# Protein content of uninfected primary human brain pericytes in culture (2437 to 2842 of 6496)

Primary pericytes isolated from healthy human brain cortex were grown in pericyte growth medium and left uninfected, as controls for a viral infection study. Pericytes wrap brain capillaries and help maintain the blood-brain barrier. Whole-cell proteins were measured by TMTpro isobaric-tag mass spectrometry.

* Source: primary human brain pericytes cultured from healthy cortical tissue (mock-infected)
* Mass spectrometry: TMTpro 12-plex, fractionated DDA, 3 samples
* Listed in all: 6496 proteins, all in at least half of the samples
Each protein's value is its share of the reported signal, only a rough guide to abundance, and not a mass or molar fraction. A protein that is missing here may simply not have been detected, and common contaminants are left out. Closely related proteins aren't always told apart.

gene name	protein id	description	amount (ppm)
UBE2O	Q9C0C9	(E3-independent) E2 ubiquitin-conjugating enzyme	63
CCS	O14618	Copper chaperone for superoxide dismutase	63
TMEM165	Q9HC07	Putative divalent cation/proton antiporter TMEM165	63
B3GAT3	O94766	Galactosylgalactosylxylosylprotein 3-beta-glucuronosyltransferase 3	63
CYBC1	Q9BQA9	Cytochrome b-245 chaperone 1	63
UBR5	O95071	E3 ubiquitin-protein ligase UBR5	63
NDUFA2	O43678	NADH dehydrogenase [ubiquinone] 1 alpha subcomplex subunit 2	63
CDC42EP4	Q9H3Q1	Cdc42 effector protein 4	63
AOC3	Q16853	Amine oxidase [copper-containing] 3	63
PHF6	Q8IWS0	PHD finger protein 6	63
EHHADH	Q08426	Peroxisomal bifunctional enzyme	63
CLPP	Q16740	ATP-dependent Clp protease proteolytic subunit, mitochondrial	63
CEP170	Q5SW79	Centrosomal protein of 170 kDa	63
PPAT	Q06203	Amidophosphoribosyltransferase	63
MSH6	P52701	DNA mismatch repair protein Msh6	63
FOXK1	P85037	Forkhead box protein K1	62
CCDC88A	Q3V6T2	Girdin	62
PPP1R10	Q96QC0	Serine/threonine-protein phosphatase 1 regulatory subunit 10	62
DCAF8	Q5TAQ9	DDB1- and CUL4-associated factor 8	62
PMM2	O15305	Phosphomannomutase 2	62
CD9	P21926	CD9 antigen	62
TUBGCP3	Q96CW5	Gamma-tubulin complex component 3	62
RAB12	Q6IQ22	Ras-related protein Rab-12	62
FADS2	O95864	Acyl-CoA 6-desaturase	62
GTF2F1	P35269	General transcription factor IIF subunit 1	62
IL18	Q14116	Interleukin-18	62
PPP1R12C	Q9BZL4	Protein phosphatase 1 regulatory subunit 12C	62
TMEM11	P17152	Transmembrane protein 11, mitochondrial	62
APOL3	O95236	Apolipoprotein L3	62
MYCBP2	O75592	E3 ubiquitin-protein ligase MYCBP2	62
TCEAL4	Q96EI5	Transcription elongation factor A protein-like 4	62
CHCHD6	Q9BRQ6	MICOS complex subunit MIC25	62
PARN	O95453	Poly(A)-specific ribonuclease PARN	61
STX5	Q13190	Syntaxin-5	61
CUL1	Q13616	Cullin-1	61
ILKAP	Q9H0C8	Integrin-linked kinase-associated serine/threonine phosphatase 2C	61
DOCK5	Q9H7D0	Dedicator of cytokinesis protein 5	61
WFS1	O76024	Wolframin	61
SLC25A10	Q9UBX3	Mitochondrial dicarboxylate carrier	61
TXNRD2	Q9NNW7	Thioredoxin reductase 2, mitochondrial	61
MAIP1	Q8WWC4	m-AAA protease-interacting protein 1, mitochondrial	61
AHCYL1	O43865	S-adenosylhomocysteine hydrolase-like protein 1	61
DNAJB6	O75190	DnaJ homolog subfamily B member 6	61
RAC2	P15153	Ras-related C3 botulinum toxin substrate 2	61
AP3S1	Q92572	AP-3 complex subunit sigma-1	61
DCN	P07585	Decorin	61
CST3	P01034	Cystatin-C	61
SUN1	O94901	SUN domain-containing protein 1	61
GOLM1	Q8NBJ4	Golgi membrane protein 1	61
GPD1L	Q8N335	Glycerol-3-phosphate dehydrogenase 1-like protein	61
VPS4B	O75351	Vacuolar protein sorting-associated protein 4B	61
DNASE2	O00115	Deoxyribonuclease-2-alpha	61
CC2D1A	Q6P1N0	Coiled-coil and C2 domain-containing protein 1A	61
DNAJC2	Q99543	DnaJ homolog subfamily C member 2	61
RPS27	P42677	Small ribosomal subunit protein eS27	61
PAPOLA	P51003	Poly(A) polymerase alpha	60
KGD4	P82909	Alpha-ketoglutarate dehydrogenase component 4	60
ADAM17	P78536	Disintegrin and metalloproteinase domain-containing protein 17	60
PIGS	Q96S52	GPI-anchor transamidase component PIGS	60
ARF5	P84085	ADP-ribosylation factor 5	60
NOSIP	Q9Y314	Nitric oxide synthase-interacting protein	60
MRI1	Q9BV20	Methylthioribose-1-phosphate isomerase	60
CFDP1	Q9UEE9	Craniofacial development protein 1	60
TMEM205	Q6UW68	Transmembrane protein 205	60
ARSB	P15848	Arylsulfatase B	60
RIC8A	Q9NPQ8	Chaperone Ric-8A	60
FTO	Q9C0B1	Alpha-ketoglutarate-dependent dioxygenase FTO	60
GFPT2	O94808	Glutamine--fructose-6-phosphate aminotransferase [isomerizing] 2	60
NHLRC2	Q8NBF2	NHL repeat-containing protein 2	60
PRKRA	O75569	Interferon-inducible double-stranded RNA-dependent protein kinase activator A	60
NT5C	Q8TCD5	5'(3')-deoxyribonucleotidase, cytosolic type	60
PTGES	O14684	Prostaglandin E synthase	60
PFDN1	O60925	Prefoldin subunit 1	60
YTHDC2	Q9H6S0	3'-5' RNA helicase YTHDC2	60
AUH	Q13825	Methylglutaconyl-CoA hydratase, mitochondrial	60
CETN2	P41208	Centrin-2	60
CDH11	P55287	Cadherin-11	59
CLNS1A	P54105	Methylosome subunit pICln	59
MAN1A1	P33908	Mannosyl-oligosaccharide 1,2-alpha-mannosidase IA	59
GOLPH3	Q9H4A6	Golgi phosphoprotein 3	59
MIOS	Q9NXC5	GATOR2 complex protein MIOS	59
BICD2	Q8TD16	Protein bicaudal D homolog 2	59
SMN1	Q16637	Survival motor neuron protein	59
VKORC1	Q9BQB6	Vitamin K epoxide reductase complex subunit 1	59
TACO1	Q9BSH4	Translational activator of cytochrome c oxidase 1	59
NIBAN1	Q9BZQ8	Protein Niban 1	59
WASF2	Q9Y6W5	Actin-binding protein WASF2	59
CCDC25	Q86WR0	Coiled-coil domain-containing protein 25	59
ITGA4	P13612	Integrin alpha-4	59
SNRPG	P62308	Small nuclear ribonucleoprotein G	59
DYNLL2	Q96FJ2	Dynein light chain 2, cytoplasmic	59
NIP7	Q9Y221	60S ribosome subunit biogenesis protein NIP7 homolog	59
RSF1	Q96T23	Remodeling and spacing factor 1	59
MAN2B2	Q9Y2E5	Epididymis-specific alpha-mannosidase	59
DDAH2	O95865	Putative hydrolase DDAH2	59
KPNA2	P52292	Importin subunit alpha-1	59
RUSF1	Q96GQ5	RUS family member 1	59
PPWD1	Q96BP3	Peptidylprolyl isomerase domain and WD repeat-containing protein 1	58
AUP1	Q9Y679	Lipid droplet-regulating VLDL assembly factor AUP1	58
NABP2	Q9BQ15	SOSS complex subunit B1	58
UBE4A	Q14139	Ubiquitin conjugation factor E4 A	58
LGMN	Q99538	Legumain	58
ERH	P84090	Enhancer of rudimentary homolog	58
TMCO1	Q9UM00	Calcium load-activated calcium channel	58
ATP6V1G1	O75348	V-type proton ATPase subunit G 1	58
TXNIP	Q9H3M7	Thioredoxin-interacting protein	58
DNAH9	Q9NYC9	Dynein axonemal heavy chain 9	58
STING1	Q86WV6	Stimulator of interferon genes protein	58
ACSF3	Q4G176	Malonate--CoA ligase ACSF3, mitochondrial	58
TMEM33	P57088	Transmembrane protein 33	58
ASH2L	Q9UBL3	Set1/Ash2 histone methyltransferase complex subunit ASH2	58
EPN1	Q9Y6I3	Epsin-1	57
SLC35A4	L0R6Q1	SLC35A4 upstream open reading frame protein	57
DCPS	Q96C86	m7GpppX diphosphatase	57
ELAC2	Q9BQ52	Zinc phosphodiesterase ELAC protein 2	57
WASL	O00401	Actin nucleation-promoting factor WASL	57
SYNPO	Q8N3V7	Synaptopodin	57
IPO4	Q8TEX9	Importin-4	57
XRCC1	P18887	DNA repair protein XRCC1	57
YTHDC1	Q96MU7	YTH domain-containing protein 1	57
RMDN2	Q96LZ7	Regulator of microtubule dynamics protein 2	57
HDAC2	Q92769	Histone deacetylase 2	57
BRD4	O60885	Bromodomain-containing protein 4	57
SF3B6	Q9Y3B4	Splicing factor 3B subunit 6	57
RBX1	P62877	E3 ubiquitin-protein ligase RBX1	57
STBD1	O95210	Starch-binding domain-containing protein 1	57
STK39	Q9UEW8	STE20/SPS1-related proline-alanine-rich protein kinase	57
EXOSC7	Q15024	Exosome complex component RRP42	57
COG4	Q9H9E3	Conserved oligomeric Golgi complex subunit 4	57
LIPA	P38571	Lysosomal acid lipase/cholesteryl ester hydrolase	56
GNG12	Q9UBI6	Guanine nucleotide-binding protein G(I)/G(S)/G(O) subunit gamma-12	56
AAK1	Q2M2I8	AP2-associated protein kinase 1	56
GGCX	P38435	Vitamin K-dependent gamma-carboxylase	56
PPP1R8	Q12972	Nuclear inhibitor of protein phosphatase 1	56
TXNDC17	Q9BRA2	Thioredoxin domain-containing protein 17	56
VPS35L	Q7Z3J2	VPS35 endosomal protein-sorting factor-like	56
CRABP2	P29373	Cellular retinoic acid-binding protein 2	56
TMEM201	Q5SNT2	Transmembrane protein 201	56
TRAM2	Q15035	Translocating chain-associated membrane protein 2	56
KCNAB2	Q13303	Voltage-gated potassium channel subunit beta-2	56
STX18	Q9P2W9	Syntaxin-18	56
ZNF512	Q96ME7	Zinc finger protein 512	56
RAB23	Q9ULC3	Ras-related protein Rab-23	56
SMAD4	Q13485	Mothers against decapentaplegic homolog 4	56
WDR44	Q5JSH3	WD repeat-containing protein 44	56
SUPV3L1	Q8IYB8	ATP-dependent RNA helicase SUPV3L1, mitochondrial	56
WDR3	Q9UNX4	WD repeat-containing protein 3	56
OCRL	Q01968	Inositol polyphosphate 5-phosphatase OCRL	56
RFC2	P35250	Replication factor C subunit 2	56
ADAM10	O14672	Disintegrin and metalloproteinase domain-containing protein 10	56
INTS1	Q8N201	Integrator complex subunit 1	56
CRELD1	Q96HD1	Protein disulfide isomerase CRELD1	56
MRPL22	Q9NWU5	Large ribosomal subunit protein uL22m	56
ZC3H4	Q9UPT8	Zinc finger CCCH domain-containing protein 4	56
IFI35	P80217	Interferon-induced 35 kDa protein	56
OPA3	Q9H6K4	Optic atrophy 3 protein	55
C11orf68	Q9H3H3	UPF0696 protein C11orf68	55
THY1	P04216	Thy-1 membrane glycoprotein	55
YTHDF2	Q9Y5A9	YTH domain-containing family protein 2	55
MTMR9	Q96QG7	Myotubularin-related protein 9	55
BYSL	Q13895	Bystin	55
MYO1E	Q12965	Unconventional myosin-Ie	55
CLUH	O75153	Clustered mitochondria protein homolog	55
CLPB	Q9H078	Mitochondrial disaggregase	55
ABCD1	P33897	ATP-binding cassette sub-family D member 1	55
NDUFAB1	O14561	Acyl carrier protein, mitochondrial	55
ADI1	Q9BV57	Acireductone dioxygenase	55
PREB	Q9HCU5	Guanine nucleotide-exchange factor SEC12	55
MRPL27	Q9P0M9	Large ribosomal subunit protein bL27m	55
AKAP13	Q12802	A-kinase anchor protein 13	55
RNMT	O43148	mRNA cap guanine-N(7) methyltransferase	55
EOGT	Q5NDL2	EGF domain-specific O-linked N-acetylglucosamine transferase	55
MYO5A	Q9Y4I1	Unconventional myosin-Va	55
AKAP8	O43823	A-kinase anchor protein 8	55
ECHDC3	Q96DC8	Enoyl-CoA hydratase domain-containing protein 3, mitochondrial	55
HMGA2	P52926	High mobility group protein HMGI-C	55
FAS	P25445	Tumor necrosis factor receptor superfamily member 6	55
SRXN1	Q9BYN0	Sulfiredoxin-1	55
GNPAT	O15228	Dihydroxyacetone phosphate acyltransferase	55
CTR9	Q6PD62	RNA polymerase-associated protein CTR9 homolog	55
MAP3K5	Q99683	Mitogen-activated protein kinase kinase kinase 5	55
PLXND1	Q9Y4D7	Plexin-D1	55
RAD21	O60216	Double-strand-break repair protein rad21 homolog	55
PIR	O00625	Pirin	55
GMPR2	Q9P2T1	GMP reductase 2	55
POLDIP3	Q9BY77	Polymerase delta-interacting protein 3	55
MAP2K1	Q02750	Dual specificity mitogen-activated protein kinase kinase 1	55
NAGA	P17050	Alpha-N-acetylgalactosaminidase	55
DCTN3	O75935	Dynactin subunit 3	54
TRAPPC3	O43617	Trafficking protein particle complex subunit 3	54
BROX	Q5VW32	BRO1 domain-containing protein BROX	54
L3HYPDH	Q96EM0	Trans-3-hydroxy-L-proline dehydratase	54
VAC14	Q08AM6	Protein VAC14 homolog	54
FAM98A	Q8NCA5	Protein FAM98A	54
KCTD12	Q96CX2	BTB/POZ domain-containing protein KCTD12	54
CDC42BPA	Q5VT25	Serine/threonine-protein kinase MRCK alpha	54
MRPS18A	Q9NVS2	Large ribosomal subunit protein mL66	54
APPL1	Q9UKG1	DCC-interacting protein 13-alpha	54
MLPH	Q9BV36	Melanophilin	54
ABHD11	Q8NFV4	sn-1-specific diacylglycerol lipase ABHD11	54
FAF1	Q9UNN5	FAS-associated factor 1	54
DCTN4	Q9UJW0	Dynactin subunit 4	54
TRAPPC8	Q9Y2L5	Trafficking protein particle complex subunit 8	54
PBRM1	Q86U86	Protein polybromo-1	54
PLCD1	P51178	1-phosphatidylinositol 4,5-bisphosphate phosphodiesterase delta-1	54
CLU	P10909	Clusterin	54
ELP1	O95163	Elongator complex protein 1	54
VCAM1	P19320	Vascular cell adhesion protein 1	54
GTF3C4	Q9UKN8	General transcription factor 3C polypeptide 4	54
UBE3A	Q05086	Ubiquitin-protein ligase E3A	54
NTPCR	Q9BSD7	Cancer-related nucleoside-triphosphatase	54
ATP6AP1	Q15904	V-type proton ATPase subunit S1	54
DGKA	P23743	Diacylglycerol kinase alpha	54
BCAS2	O75934	Pre-mRNA-splicing factor SPF27	54
WDR33	Q9C0J8	pre-mRNA 3' end processing protein WDR33	54
NDRG3	Q9UGV2	Protein NDRG3	53
VPS11	Q9H270	Vacuolar protein sorting-associated protein 11 homolog	53
ASL	P04424	Argininosuccinate lyase	53
WTAP	Q15007	Pre-mRNA-splicing regulator WTAP	53
CASP8	Q14790	Caspase-8	53
SYTL4	Q96C24	Synaptotagmin-like protein 4	53
RALBP1	Q15311	RalA-binding protein 1	53
CPSF2	Q9P2I0	Cleavage and polyadenylation specificity factor subunit 2	53
NOL9	Q5SY16	Polynucleotide 5'-hydroxyl-kinase NOL9	53
COX6B1	P14854	Cytochrome c oxidase subunit 6B1	53
LIPE	Q05469	Hormone-sensitive lipase	53
IGBP1	P78318	Immunoglobulin-binding protein 1	53
SPCS3	P61009	Signal peptidase complex subunit 3	53
AHCTF1	Q8WYP5	Protein ELYS	53
KPNA1	P52294	Importin subunit alpha-5	53
MGAT2	Q10469	Alpha-1,6-mannosyl-glycoprotein 2-beta-N-acetylglucosaminyltransferase	53
H2AX	P16104	Histone H2AX	53
CDIPT	O14735	CDP-diacylglycerol--inositol 3-phosphatidyltransferase	53
ATXN2	Q99700	Ataxin-2	53
PIN4	Q9Y237	Peptidyl-prolyl cis-trans isomerase NIMA-interacting 4	53
SPRYD4	Q8WW59	SPRY domain-containing protein 4	53
DNTTIP2	Q5QJE6	Deoxynucleotidyltransferase terminal-interacting protein 2	52
HACL1	Q9UJ83	2-hydroxyacyl-CoA lyase 1	52
NUP62	P37198	Nuclear pore glycoprotein p62	52
SMARCA4	P51532	SWI/SNF-related matrix-associated actin-dependent regulator of chromatin subfamily A member 4	52
SULT1B1	O43704	Sulfotransferase 1B1	52
STRA6	Q9BX79	Receptor for retinol uptake STRA6	52
ARHGDIB	P52566	Rho GDP-dissociation inhibitor 2	52
PPP1CA	P62136	Serine/threonine-protein phosphatase PP1-alpha catalytic subunit	52
AKAP9	Q99996	A-kinase anchor protein 9	52
RPRD2	Q5VT52	Regulation of nuclear pre-mRNA domain-containing protein 2	52
SRSF2	Q01130	Serine/arginine-rich splicing factor 2	52
APP	P05067	Amyloid-beta precursor protein	52
UBXN1	Q04323	UBX domain-containing protein 1	52
MAPKAPK2	P49137	MAP kinase-activated protein kinase 2	52
DPP7	Q9UHL4	Dipeptidyl peptidase 2	52
COMMD3	Q9UBI1	COMM domain-containing protein 3	52
SRFBP1	Q8NEF9	Serum response factor-binding protein 1	52
UBE3C	Q15386	Ubiquitin-protein ligase E3C	52
ZPR1	O75312	Zinc finger protein ZPR1	52
PEX14	O75381	Peroxisomal membrane protein PEX14	52
GPKOW	Q92917	G-patch domain and KOW motifs-containing protein	52
UTP15	Q8TED0	U3 small nucleolar RNA-associated protein 15 homolog	52
CUL3	Q13618	Cullin-3	52
RTF1	Q92541	RNA polymerase-associated protein RTF1 homolog	52
OSTF1	Q92882	Osteoclast-stimulating factor 1	52
PTK2	Q05397	Focal adhesion kinase 1	52
TOR1A	O14656	Torsin-1A	52
SMAP	O00193	Small acidic protein	52
SYAP1	Q96A49	Synapse-associated protein 1	52
ATP2C1	P98194	Calcium-transporting ATPase type 2C member 1	51
CA12	O43570	Carbonic anhydrase 12	51
LYN	P07948	Tyrosine-protein kinase Lyn	51
RBBP6	Q7Z6E9	E3 ubiquitin-protein ligase RBBP6	51
ATOX1	O00244	Copper transport protein ATOX1	51
ATP6V1F	Q16864	V-type proton ATPase subunit F	51
PPP4R1	Q8TF05	Serine/threonine-protein phosphatase 4 regulatory subunit 1	51
MRPL46	Q9H2W6	Large ribosomal subunit protein mL46	51
SLC35B2	Q8TB61	Adenosine 3'-phospho 5'-phosphosulfate transporter 1	51
TOM1	O60784	Target of Myb1 membrane trafficking protein	51
DCTN6	O00399	Dynactin subunit 6	51
GNAQ	P50148	Guanine nucleotide-binding protein G(q) subunit alpha	51
NDC80	O14777	Kinetochore protein NDC80 homolog	51
LSM14A	Q8ND56	Protein LSM14 homolog A	51
AP2S1	P53680	AP-2 complex subunit sigma	51
SCAF1	Q9H7N4	Splicing factor, arginine/serine-rich 19	51
RNF214	Q8ND24	RING finger protein 214	51
ABRAXAS2	Q15018	BRISC complex subunit Abraxas 2	51
NELFCD	Q8IXH7	Negative elongation factor C/D	51
MFN1	Q8IWA4	Mitofusin-1	51
ITPR1	Q14643	Inositol 1,4,5-trisphosphate-gated calcium channel ITPR1	51
RHOT2	Q8IXI1	Mitochondrial Rho GTPase 2	51
NUP188	Q5SRE5	Nucleoporin NUP188	51
TMT1B	Q6UX53	Thiol S-methyltransferase TMT1B	51
MRPL12	P52815	Large ribosomal subunit protein bL12m	50
EXOC6B	Q9Y2D4	Exocyst complex component 6B	50
DNAJB12	Q9NXW2	DnaJ homolog subfamily B member 12	50
MAN1B1	Q9UKM7	Endoplasmic reticulum mannosyl-oligosaccharide 1,2-alpha-mannosidase	50
FNTA	P49354	Protein farnesyltransferase/geranylgeranyltransferase type-1 subunit alpha	50
MICU1	Q9BPX6	Calcium uptake protein 1, mitochondrial	50
NUP58	Q9BVL2	Nucleoporin p58/p45	50
CEBPB	P17676	CCAAT/enhancer-binding protein beta	50
ENY2	Q9NPA8	Transcription and mRNA export factor ENY2	50
DHTKD1	Q96HY7	2-oxoadipate dehydrogenase complex component E1	50
ANAPC7	Q9UJX3	Anaphase-promoting complex subunit 7	50
RBM22	Q9NW64	Pre-mRNA-splicing factor RBM22	50
TPX2	Q9ULW0	Targeting protein for Xklp2	50
LMAN2L	Q9H0V9	VIP36-like protein	50
SH3KBP1	Q96B97	SH3 domain-containing kinase-binding protein 1	50
FOCAD	Q5VW36	Focadhesin	50
PROCR	Q9UNN8	Endothelial protein C receptor	50
UTP14A	Q9BVJ6	U3 small nucleolar RNA-associated protein 14 homolog A	50
DYNLRB1	Q9NP97	Dynein light chain roadblock-type 1	50
TRIM56	Q9BRZ2	E3 ubiquitin-protein ligase TRIM56	50
GPALPP1	Q8IXQ4	GPALPP motifs-containing protein 1	50
QRICH1	Q2TAL8	Transcriptional regulator QRICH1	50
ATRX	P46100	Transcriptional regulator ATRX	49
RNF14	Q9UBS8	E3 ubiquitin-protein ligase RNF14	49
TBC1D10B	Q4KMP7	TBC1 domain family member 10B	49
SPOCK1	Q08629	Testican-1	49
S1PR3	Q99500	Sphingosine 1-phosphate receptor 3	49
NOTCH2	Q04721	Neurogenic locus notch homolog protein 2	49
H2BC20P	Q6DN03	Putative histone H2B type 2-C	49
SNX17	Q15036	Sorting nexin-17	49
ODR4	Q5SWX8	Protein odr-4 homolog	49
YTHDF3	Q7Z739	YTH domain-containing family protein 3	49
PLCG1	P19174	1-phosphatidylinositol 4,5-bisphosphate phosphodiesterase gamma-1	49
ALG6	Q9Y672	Dolichyl pyrophosphate Man9GlcNAc2 alpha-1,3-glucosyltransferase	49
TCEAL3	Q969E4	Transcription elongation factor A protein-like 3	49
UFC1	Q9Y3C8	Ubiquitin-fold modifier-conjugating enzyme 1	49
SLC9A1	P19634	Sodium/hydrogen exchanger 1	49
KPNA3	O00505	Importin subunit alpha-4	49
GADD45GIP1	Q8TAE8	Large ribosomal subunit protein mL64	49
EXOSC2	Q13868	Exosome complex component RRP4	49
POLR2E	P19388	DNA-directed RNA polymerases I, II, and III subunit RPABC1	49
LCLAT1	Q6UWP7	Lysocardiolipin acyltransferase 1	49
ITPA	Q9BY32	Inosine triphosphate pyrophosphatase	49
POLDIP2	Q9Y2S7	Polymerase delta-interacting protein 2	49
RAPH1	Q70E73	Ras-associated and pleckstrin homology domains-containing protein 1	49
UBE2V2	Q15819	Ubiquitin-conjugating enzyme E2 variant 2	49
SRPK1	Q96SB4	SRSF protein kinase 1	49
COQ8B	Q96D53	Atypical kinase COQ8B, mitochondrial	49
ASPSCR1	Q9BZE9	Tether containing UBX domain for GLUT4	49
TEX264	Q9Y6I9	Testis-expressed protein 264	49
YBX3	P16989	Y-box-binding protein 3	49
AKT1	P31749	RAC-alpha serine/threonine-protein kinase	48
EDC3	Q96F86	Enhancer of mRNA-decapping protein 3	48
SYNGR2	O43760	Synaptogyrin-2	48
OSBPL8	Q9BZF1	Oxysterol-binding protein-related protein 8	48
ZW10	O43264	Centromere/kinetochore protein zw10 homolog	48
LAMP2	P13473	Lysosome-associated membrane glycoprotein 2	48
VPS28	Q9UK41	Vacuolar protein sorting-associated protein 28 homolog	48
RINT1	Q6NUQ1	RAD50-interacting protein 1	48
FNBP1L	Q5T0N5	Formin-binding protein 1-like	48
LZTFL1	Q9NQ48	Leucine zipper transcription factor-like protein 1	48
CBR3	O75828	Carbonyl reductase [NADPH] 3	48
PBK	Q96KB5	Lymphokine-activated killer T-cell-originated protein kinase	48
SMARCD2	Q92925	SWI/SNF-related matrix-associated actin-dependent regulator of chromatin subfamily D member 2	48
DIAPH2	O60879	Protein diaphanous homolog 2	48
MMAB	Q96EY8	Corrinoid adenosyltransferase MMAB	48
DNAJC5	Q9H3Z4	DnaJ homolog subfamily C member 5	48
TASOR	Q9UK61	Protein TASOR	48
TBC1D10A	Q9BXI6	TBC1 domain family member 10A	48
APOO	Q9BUR5	MICOS complex subunit MIC26	48
PREPL	Q4J6C6	Prolyl endopeptidase-like	48
AIDA	Q96BJ3	Axin interactor, dorsalization-associated protein	48
NOL11	Q9H8H0	Nucleolar protein 11	47
RBM8A	Q9Y5S9	RNA-binding protein 8A	47
OSBPL9	Q96SU4	Oxysterol-binding protein-related protein 9	47
SRGAP2	O75044	SLIT-ROBO Rho GTPase-activating protein 2	47
ADGRE5	P48960	Adhesion G protein-coupled receptor E5	47
LSG1	Q9H089	Large subunit GTPase 1 homolog	47
MARCKS	P29966	Myristoylated alanine-rich C-kinase substrate	47
ASAP1	Q9ULH1	Arf-GAP with SH3 domain, ANK repeat and PH domain-containing protein 1	47
JAK1	P23458	Tyrosine-protein kinase JAK1	47
NDUFB11	Q9NX14	NADH dehydrogenase [ubiquinone] 1 beta subcomplex subunit 11, mitochondrial	47
PPIL3	Q9H2H8	Peptidyl-prolyl cis-trans isomerase-like 3	47
RCL1	Q9Y2P8	RNA 3'-terminal phosphate cyclase-like protein	47
ATL2	Q8NHH9	Atlastin-2	47
ACADM	P11310	Medium-chain specific acyl-CoA dehydrogenase, mitochondrial	47
ENO3	P13929	Beta-enolase	47
ZNFX1	Q9P2E3	NFX1-type zinc finger-containing protein 1	47
MET	P08581	Hepatocyte growth factor receptor	47
FRMD8	Q9BZ67	FERM domain-containing protein 8	47
STAM	Q92783	Signal transducing adapter molecule 1	47
STX2	P32856	Syntaxin-2	47
SBF1	O95248	Myotubularin-related protein 5	47
VTI1B	Q9UEU0	Vesicle transport through interaction with t-SNAREs homolog 1B	47
PQBP1	O60828	Polyglutamine-binding protein 1	47
BET1	O15155	BET1 homolog	47
ARHGAP10	A1A4S6	Rho GTPase-activating protein 10	47
BCKDK	O14874	Branched-chain alpha-ketoacid dehydrogenase kinase	47
ZC3H13	Q5T200	Zinc finger CCCH domain-containing protein 13	47
ERG28	Q9UKR5	Ergosterol biosynthetic protein 28 homolog	47
NMT2	O60551	Glycylpeptide N-tetradecanoyltransferase 2	47
ZNF326	Q5BKZ1	DBIRD complex subunit ZNF326	47
PRPSAP2	O60256	Phosphoribosyl pyrophosphate synthase-associated protein 2	47
GRWD1	Q9BQ67	Glutamate-rich WD repeat-containing protein 1	47
ADNP	Q9H2P0	Activity-dependent neuroprotector homeobox protein	46
YIPF5	Q969M3	Protein YIPF5	46
NCOA5	Q9HCD5	Nuclear receptor coactivator 5	46
UTP18	Q9Y5J1	U3 small nucleolar RNA-associated protein 18 homolog	46
VPS41	P49754	Vacuolar protein sorting-associated protein 41 homolog	46
WDR77	Q9BQA1	Methylosome protein WDR77	46
MACROH2A2	Q9P0M6	Core histone macro-H2A.2	46
IGFBP4	P22692	Insulin-like growth factor-binding protein 4	46
SREK1	Q8WXA9	Splicing regulatory glutamine/lysine-rich protein 1	46
PRKAR2B	P31323	cAMP-dependent protein kinase type II-beta regulatory subunit	46
MMAA	Q8IVH4	Methylmalonic aciduria type A protein, mitochondrial	46
PIK3C2A	O00443	Phosphatidylinositol 4-phosphate 3-kinase C2 domain-containing subunit alpha	46
SUMO2	P61956	Small ubiquitin-related modifier 2	46